## Serotonin

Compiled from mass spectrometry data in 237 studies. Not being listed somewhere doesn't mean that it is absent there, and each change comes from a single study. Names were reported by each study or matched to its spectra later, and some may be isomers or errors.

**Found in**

- blood plasma (Homo sapiens): 29 studies
- blood serum (Homo sapiens): 22 studies
- blood serum (Mus musculus): 20 studies
- liver (Mus musculus): 15 studies
- blood plasma (Mus musculus): 12 studies
- urine (Homo sapiens): 9 studies
- feces (Homo sapiens): 7 studies
- cecal contents (Mus musculus): 6 studies
- feces (Mus musculus): 5 studies
- heart (Mus musculus): 5 studies
- gastrocnemius muscle (Mus musculus): 4 studies
- blood plasma (Rattus norvegicus): 4 studies
- cerebrospinal fluid (Homo sapiens): 3 studies
- left ventricle (Homo sapiens): 3 studies
- bone marrow-derived macrophages (Mus musculus): 3 studies
- brain (Mus musculus): 3 studies
- lung (Mus musculus): 3 studies
- liver (Rattus norvegicus): 3 studies
- feces (microbial community with Homo sapiens): 3 studies
- skeletal muscle (Bos taurus): 2 studies
- blood serum (Canis lupus familiaris): 2 studies
- breast cancer cell lines (Homo sapiens): 2 studies
- kidney cancer cell lines (Homo sapiens): 2 studies
- liver cancer cell lines (Homo sapiens): 2 studies
- prostate cancer cell lines (Homo sapiens): 2 studies
- multiple myeloma cells (Homo sapiens): 2 studies
- platelets (Homo sapiens): 2 studies
- right ventricle (Homo sapiens): 2 studies
- HEK293T cells (Homo sapiens): 2 studies
- leaf (Lactuca sativa): 2 studies
- kidney (Mus musculus): 2 studies
- cecum (Mus musculus): 2 studies
- cerebral cortex (Mus musculus): 2 studies
- colon contents (Mus musculus): 2 studies
- spleen (Mus musculus): 2 studies
- leaf (Oryza sativa): 2 studies
- blood serum (Rattus norvegicus): 2 studies
- right ventricle (Rattus norvegicus): 2 studies
- lung (Rattus norvegicus): 2 studies
- feces (microbial community with Mus musculus): 2 studies
- eggs (Aedes albopictus): 1 study
- whole animal (Aphaenogaster picea): 1 study
- gut (Apis mellifera): 1 study
- brain (Apis mellifera): 1 study
- seedling (Arabidopsis thaliana): 1 study
- shoot (Arabidopsis thaliana): 1 study
- blood serum (Bos taurus): 1 study
- blood plasma (Bos taurus): 1 study
- uterine fluid (Bos taurus): 1 study
- hypocotyl explant (Brassica napus): 1 study
- MDCK cells (Canis lupus familiaris): 1 study
- blood plasma (Canis lupus familiaris): 1 study
- head (Drosophila melanogaster): 1 study
- cultured cells (Eggerthella lenta): 1 study
- cultured cells (Fusobacterium nucleatum): 1 study
- autonomic ganglia cancer cell lines (Homo sapiens): 1 study
- biliary tract cancer cell lines (Homo sapiens): 1 study
- bone cancer cell lines (Homo sapiens): 1 study
- central nervous system cancer cell lines (Homo sapiens): 1 study
- endometrium cancer cell lines (Homo sapiens): 1 study
- haematopoietic and lymphoid cancer cell lines (Homo sapiens): 1 study
- large intestine cancer cell lines (Homo sapiens): 1 study
- lung cancer cell lines (Homo sapiens): 1 study
- esophagus cancer cell lines (Homo sapiens): 1 study
- ovary cancer cell lines (Homo sapiens): 1 study
- pancreas cancer cell lines (Homo sapiens): 1 study
- pleura cancer cell lines (Homo sapiens): 1 study
- salivary gland cancer cell lines (Homo sapiens): 1 study
- skin cancer cell lines (Homo sapiens): 1 study
- soft tissue cancer cell lines (Homo sapiens): 1 study
- stomach cancer cell lines (Homo sapiens): 1 study
- thyroid cancer cells (Homo sapiens): 1 study
- upper aerodigestive tract cancer cell lines (Homo sapiens): 1 study
- urinary tract cancer cells (Homo sapiens): 1 study
- melanoma cells (Homo sapiens): 1 study
- blood (Homo sapiens): 1 study
- BeWo cells (Homo sapiens): 1 study
- HT-29 cells (Homo sapiens): 1 study
- AML cell lines (Homo sapiens): 1 study
- B-cell ALL cell lines (Homo sapiens): 1 study
- B-cell lymphoma cell lines (Homo sapiens): 1 study
- CML cell lines (Homo sapiens): 1 study
- Ewing sarcoma cell lines (Homo sapiens): 1 study
- T-cell ALL cell lines (Homo sapiens): 1 study
- T-cell lymphoma cell lines (Homo sapiens): 1 study
- bile duct cancer cell lines (Homo sapiens): 1 study
- chondrosarcoma cell lines (Homo sapiens): 1 study
- colorectal cancer cell lines (Homo sapiens): 1 study
- endometrial cancer cell lines (Homo sapiens): 1 study
- esophageal cancer cell lines (Homo sapiens): 1 study
- giant cell tumor cells (Homo sapiens): 1 study
- glioma cells (Homo sapiens): 1 study
- other leukemia cell lines (Homo sapiens): 1 study
- NSCLC cell lines (Homo sapiens): 1 study
- small cell lung cancer cells (Homo sapiens): 1 study
- Burkitt lymphoma cell lines (Homo sapiens): 1 study
- Hodgkin lymphoma cell lines (Homo sapiens): 1 study
- medulloblastoma cell lines (Homo sapiens): 1 study
- melanoma cell lines (Homo sapiens): 1 study
- mesothelioma cell lines (Homo sapiens): 1 study
- neuroblastoma cell lines (Homo sapiens): 1 study
- osteosarcoma cell lines (Homo sapiens): 1 study
- ovarian cancer cell lines (Homo sapiens): 1 study
- pancreatic cancer cell lines (Homo sapiens): 1 study
- cord blood plasma (Homo sapiens): 1 study
- blood serum (Homo sapiens with Plasmodium falciparum): 1 study
- feces (Homo sapiens with microbial community): 1 study
- melanoma xenograft tumor (Homo sapiens with Mus musculus): 1 study
- xenograft tumor (Homo sapiens with Mus musculus): 1 study
- fallopian tube epithelial cells (Homo sapiens): 1 study
- ovarian cancer cells (Homo sapiens): 1 study
- cerebellum (Homo sapiens): 1 study
- inferior temporal gyrus (Homo sapiens): 1 study
- peripheral blood mononuclear cells (Homo sapiens): 1 study
- tumor-associated myeloid cells (Homo sapiens): 1 study
- esophagus (Homo sapiens): 1 study
- rectal tumor (Homo sapiens): 1 study
- T cells (Homo sapiens): 1 study
- HEK293 cells (Homo sapiens): 1 study
- saliva (Homo sapiens): 1 study
- IMR-90 cells (Homo sapiens): 1 study
- red blood cells (Homo sapiens): 1 study
- right atrium (Homo sapiens): 1 study
- iPSC-derived forebrain neurons (Homo sapiens): 1 study
- shoot (Hordeum vulgare): 1 study
- pupa (Megachile rotundata): 1 study
- bone marrow (Mus musculus): 1 study
- feces (Mus musculus with Bacteroides acidifaciens): 1 study
- feces (Mus musculus with Clostridia): 1 study
- feces (Mus musculus with Escherichia coli): 1 study
- hypothalamus (Mus musculus): 1 study
- nucleus accumbens (Mus musculus): 1 study
- cecal contents (Mus musculus with Clostridioides difficile): 1 study
- blood (Mus musculus): 1 study
- kidney cortex (Mus musculus): 1 study
- quadriceps muscle (Mus musculus): 1 study
- blood serum (Mus musculus with Bacteroides thetaiotaomicron with Collinsella aerofaciens with Eubacterium rectale with Parabacteroides distasonis with Edwardsiella tarda): 1 study
- blood serum (Mus musculus with Bacteroides thetaiotaomicron with Collinsella aerofaciens with Eubacterium rectale with Parabacteroides distasonis with Edwardsiella tarda with Clostridium sporogenes): 1 study
- blood serum (Mus musculus with Bacteroides thetaiotaomicron): 1 study
- blood serum (Mus musculus with Clostridium sporogenes): 1 study
- blood serum (Mus musculus with Citrobacter portucalensis): 1 study
- blood serum (Mus musculus with Anaerostipes sp.): 1 study
- blood plasma (Mus musculus with Plasmodium chabaudi): 1 study
- duodenum (Mus musculus): 1 study
- colon (Mus musculus): 1 study
- cecum (Mus musculus with Escherichia coli): 1 study
- cecum (Mus musculus with microbial community): 1 study
- lung airways (Mus musculus): 1 study
- choroid plexus (Mus musculus): 1 study
- hippocampus (Mus musculus): 1 study
- peripheral blood mononuclear cells (Mus musculus): 1 study
- spleen macrophages (Mus musculus): 1 study
- dorsal root ganglion (Mus musculus): 1 study
- small intestine (Mus musculus): 1 study
- colon mucosa (Mus musculus): 1 study
- stomach contents (Mus musculus): 1 study
- mid small intestine contents (Mus musculus): 1 study
- distal small intestine contents (Mus musculus): 1 study
- bronchoalveolar lavage fluid (Mus musculus): 1 study
- 3T3-L1 cells (Mus musculus): 1 study
- T cells (Mus musculus): 1 study
- edible part (Musa acuminata): 1 study
- blood serum (Oncorhynchus mykiss): 1 study
- grain (Oryza sativa): 1 study
- flag leaf (Oryza sativa): 1 study
- fruit (Phoenix dactylifera): 1 study
- leaf (Populus tremula x Populus tremuloides): 1 study
- brain (Rattus norvegicus): 1 study
- urine (Rattus norvegicus): 1 study
- cecum (Rattus norvegicus): 1 study
- hippocampus (Rattus norvegicus): 1 study
- cortex (Rattus norvegicus): 1 study
- hypothalamus (Rattus norvegicus): 1 study
- gastrocnemius muscle (Rattus norvegicus): 1 study
- skeletal muscle (vastus lateralis) (Rattus norvegicus): 1 study
- heart (Rattus norvegicus): 1 study
- kidney (Rattus norvegicus): 1 study
- adrenal gland (Rattus norvegicus): 1 study
- colon (Rattus norvegicus): 1 study
- spleen (Rattus norvegicus): 1 study
- ovary (Rattus norvegicus): 1 study
- small intestine (Rattus norvegicus): 1 study
- brown adipose tissue (Rattus norvegicus): 1 study
- white adipose tissue (Rattus norvegicus): 1 study
- vena cava (Rattus norvegicus): 1 study
- adult female worms (Schistosoma mansoni): 1 study
- ovary (Solanum lycopersicum): 1 study
- seed (Solanum lycopersicum with Solanum pimpinellifolium): 1 study
- edible part (Solanum lycopersicum): 1 study
- fruit (Solanum lycopersicum): 1 study
- blood plasma (Tamiasciurus hudsonicus): 1 study
- flag leaf (Triticum aestivum): 1 study
- cultured cells (Veillonella parvula): 1 study
- small intestine contents (microbial community with Mus musculus): 1 study
- cecal contents (microbial community with Mus musculus): 1 study
- small intestine lumen (microbial community with Homo sapiens): 1 study
- stool (microbial community with Homo sapiens): 1 study

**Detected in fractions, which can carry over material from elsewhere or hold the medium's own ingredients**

- cultured cells, ethyl acetate extract of culture broth (Escherichia coli): 1 study
- BeWo cells, culture medium (Homo sapiens): 1 study
- endometrial mesenchymal stem cells, culture medium (Homo sapiens): 1 study
- HT-29 cells, culture medium (Homo sapiens): 1 study
- Caco-2 cells, culture medium (Homo sapiens): 1 study
- culture medium (Homo sapiens): 1 study
- HEC-1-A cells, culture medium (Streptococcus pyogenes with Homo sapiens): 1 study
- cultured cells, culture medium (Veillonella parvula): 1 study
- reactor water, culture medium (microbial community): 1 study

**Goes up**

- blood plasma of Holstein dairy cows; cows with metritis vs cows without metritis, at calving: 2-fold (n=51)
- blood plasma of Holstein dairy cows; cows with metritis vs cows without metritis, at metritis diagnosis: 2-fold (n=52)
- serum of patients tested for SARS-CoV-2; mild COVID-19 vs SARS-CoV-2 negative: 2.8-fold (n=17)
- serum of male student race walkers; immediately after race walking vs before exercise: 1.6-fold (n=19)
- serum of male student race-walking athletes; immediately after race walk vs before race walk: 1.6-fold (n=19)
- serum of male student race-walking athletes; 3 h recovery after race walk vs before race walk: 1.7-fold (n=19)
- culture medium of human Caco-2 cells; 200 nM Bxa protein vs buffer control: 1.9-fold (n=3)
- cecal contents of C57BL/6 mice; DSS colitis (1.5% DSS for 5 days) vs control: 2.3-fold (n=5)
- cecal contents of BALB/c mice colonized with a 14-member synthetic human gut microbiota; fiber-rich vs fiber-free diet, both colonized with 14SM: 1.7-fold (n=4)
- cecal contents of BALB/c mice colonized with a 14-member synthetic human gut microbiota vs cecal contents of germ-free BALB/c mice; 14SM colonization vs germ-free, both on fiber-rich diet: 2-fold (n=4)
- cecum of male C57BL/6J mice; high-fat high-sucrose (western) diet vs chow diet: 1.8-fold (n=3)
- feces of germ-free C57BL/6 mice; Escherichia coli colonization vs germ-free: 1.7-fold (n=3)
- stool of mice; 9 Gy irradiation vs not irradiated, both after saline infusion: 3.9-fold (n=4)
- stool of mice; 11 Gy irradiation vs not irradiated, both after saline infusion: 3.4-fold (n=4)
- stool of mice; 7 Gy irradiation vs not irradiated, both after iron dextran infusion: 2.8-fold (n=5)
- stool of mice; 8 Gy irradiation vs not irradiated, both after iron dextran infusion: 2.5-fold (n=5); this study has 2 more such comparisons
- feces of infants and young children; age 24 months vs birth: 12-fold (n=40)
- feces of adult male C57BL/6 mice; Altered Schaedler flora colonization vs germ-free: 1.5-fold (n=6)
- feces of adult male C57BL/6 mice; specific pathogen free microbiota vs germ-free: 3.4-fold (n=6)
- flag leaves of bread wheat cultivar Sonalika; high temperature vs control temperature, 7 days: 34-fold (n=6)
- flag leaves of stay-green bread wheat genotype; high temperature vs control temperature, 10 days: 11-fold (n=6)
- gastrocnemius muscle of male C57BL/6J mice; aged (28 months) vs young (8 weeks): 1.6-fold (n=5)
- guts (crop removed) of Apis mellifera worker honeybees; day 1 workers vs newly emerged workers (day 0): 2.1-fold (n=15)
- guts (crop removed) of Apis mellifera worker honeybees; day 3 workers vs newly emerged workers (day 0): 3-fold (n=15)
- guts (crop removed) of Apis mellifera worker honeybees; day 5 workers vs newly emerged workers (day 0): 3-fold (n=15)
- guts (crop removed) of Apis mellifera worker honeybees; nurse workers (days 7-10) vs newly emerged workers (day 0): 2.6-fold (n=15)
- guts (crop removed) of Apis mellifera worker honeybees; new foragers vs newly emerged workers (day 0): 1.5-fold (n=11)
- heart of symptomatic mice; CHCHD10 S59L/+ knock-in vs wild type: 8.9-fold (n=12)
- culture medium of human HT-29 cells; 200 nM Bxa protein vs buffer control: 2.5-fold (n=3)
- rosette leaves of 3-week-old Arabidopsis thaliana Col-0 (DR5 line) plants; drought for 14 days vs well-watered, hda6 mutant: 1.6-fold (n=4)
- fourth leaves of 8-day-old rice (Oryza sativa Japonica cv. Kitaake) plants; MIPS (RINO1) overexpression vs wild type, 12 h in MS solution without NaCl: 1.6-fold (n=6)
- left ventricular myocardium of human hearts; ischemic cardiomyopathy vs donor, males: 2.8-fold (n=7)
- left ventricular myocardium of human hearts; dilated cardiomyopathy vs donor, males: 2-fold (n=7)
- liver of C57BL/6 mice; day 21 vs day 7 after birth: 2.4-fold (n=5)
- liver of C57BL/6 mice; day 56 vs day 7 after birth: 2.6-fold (n=5)
- liver of mice; acute 5% CCl4 vs olive oil control: 2.1-fold (n=6)
- whole pupae of the alfalfa leafcutting bee Megachile rotundata; red-eye pupae vs prepupae: 1.8-fold (n=20)
- whole pupae of the alfalfa leafcutting bee Megachile rotundata; melanized pupae vs red-eye pupae: 52-fold (n=20)
- right ventricular free wall of adult male rats; SC144 vs vehicle, both in monocrotaline rats: 2-fold (n=10)
- whole seedlings of Arabidopsis thaliana Col-0 grown in liquid culture; Ky-2 vs untreated, no NaCl: 3.1-fold (n=3)
- CD3/CD28-activated OT-1 T cells from mouse splenocytes; E8I-Cre ATF4 transgene expression vs no-Cre control: 2.2-fold (n=4)
- uterine fluid of Holstein dairy cows; cows with metritis vs matched cows without metritis, on the day of metritis diagnosis: 2.6-fold (n=52)

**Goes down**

- whole blood of wild-type mice; angiotensin II infusion vs saline infusion: 1.8-fold (n=5)
- plasma of adult male Sprague-Dawley rats; fluoxetine vs saline, in chronically stressed rats: 3.8-fold (n=8)
- plasma of female NZO/HILtJ mice; Plasmodium chabaudi infection vs uninfected: 2.9-fold (n=10)
- blood plasma of mice; 11 Gy irradiation vs not irradiated, saline-infused: 2.9-fold (n=4)
- blood plasma of mice; 11 Gy irradiation vs not irradiated, iron-loaded: 3.8-fold (n=5)
- serum of patients with advanced renal cell carcinoma; everolimus week 4 vs baseline: 2.7-fold (n=58)
- serum of adult mice; acute 5% CCl4 (single dose) vs olive oil control: 1.8-fold (n=6)
- serum of human adults; sepsis-induced indirect ARDS vs non-ARDS controls: 5.2-fold (n=30)
- serum of human adults; sepsis-induced direct ARDS vs non-ARDS controls: 3.3-fold (n=30)
- serum of male C57BL/6 STAM-model mice at 7 weeks of age; STZ plus high-fat diet (STAM) vs control at 7 weeks of age: 2.4-fold (n=5)
- brains of honeybee workers; workers aged 3 days vs newly emerged workers: 1.8-fold (n=15)
- brains of honeybee workers; experienced foragers vs newly emerged workers: 1.6-fold (n=11)
- cecal contents of adult C57BL/6 mice; streptomycin treatment vs untreated: 3.5-fold (n=4)
- cecal contents of 129S1/SvImJ mice; metronidazole vs placebo, both on high-fat diet: 3.6-fold (n=4)
- cecal contents of 129S1/SvImJ mice; vancomycin vs placebo, both on high-fat diet: 9.7-fold (n=4)
- cecal content of cefoperazone-treated adult C57BL/6 mice; 30 h after C. difficile challenge vs before challenge: 2.4-fold (n=7)
- luminal contents of the cecum of C57BL/6 mice; amoxicillin vs vehicle: 3.1-fold (n=6)
- luminal contents of the colon of C57BL/6 mice; amoxicillin vs vehicle: 4-fold (n=5)
- feces of infants and young children; age 2 months vs birth: 3.9-fold (n=40)
- heads of adult Drosophila melanogaster; glial Ak1 knockdown vs control: quantified only in control (n=3)
- heads of adult Drosophila melanogaster; glial Ak1 knockdown vs no knockdown, both with neuronal alpha-synuclein: 35-fold (n=3)
- third leaf of red leaf lettuce (cv. Banchu Red Fire) seedlings grown hydroponically; red LED (680 nm) vs white fluorescent light, 1 day at 300 µmol/(m2 s): 1.6-fold (n=5)
- liver of adult male C57BL/6J mice; CDAHFD for 12 weeks vs standard chow diet: 5.8-fold (n=6)
- lungs of adult female C57BL/6 mice; hyperoxia (>95% O2) vs room air, saline-treated: 2.1-fold (n=3)
- microdissected lung airways of adult female BALB/c mice; house dust mite sensitization vs saline, filtered air: 3.2-fold (n=8)
- WM3000 human melanoma xenograft tumors in mice; long-chain triglyceride ketogenic diet vs control diet: 1.7-fold (n=12)
- ovaries of Micro-Tom tomato plants; pollination vs no pollination at 2 days after anthesis, wild type: 2.6-fold (n=6)
- ovaries of Micro-Tom tomato plants; procera mutant vs wild type, 2 days after anthesis, no pollination: 2.1-fold (n=6)
- spleen of aged C57BL/6 mice; Berkeley sickle cell disease model vs wild type: 5.7-fold (n=8)
- spleen of aged C57BL/6 mice; HbbTh3/+ beta-thalassemia model vs wild type: 3.9-fold (n=9)
- urine of patients with lung cancer; last week before death vs more than 12 weeks before death: 2.3-fold (n=26)
- urine of patients with lung cancer; 2 weeks before death vs more than 12 weeks before death: 2.3-fold (n=18)